COQ4 – Ubiquinone biosynthesis protein COQ4 homolog, mitochondrial in Gallus gallus

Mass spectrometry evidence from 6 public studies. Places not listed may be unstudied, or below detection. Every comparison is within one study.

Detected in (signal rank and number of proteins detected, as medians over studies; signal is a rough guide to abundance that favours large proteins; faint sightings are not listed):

- liver; no. 2000 of 5300 (1 study)
- brain; no. 3400 of 6300 (1 study)
- chondrogenic micromass culture; no. 3500 of 5900 (1 study)
- DT40 cells; no. 3800 of 6100 (1 study)
- midbrain; no. 3900 of 5800 (1 study)

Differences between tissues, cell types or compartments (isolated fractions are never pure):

- migrasomes (trypsin) vs cell body [Gallus gallus embryo cells]: 1.6× higher (n=2)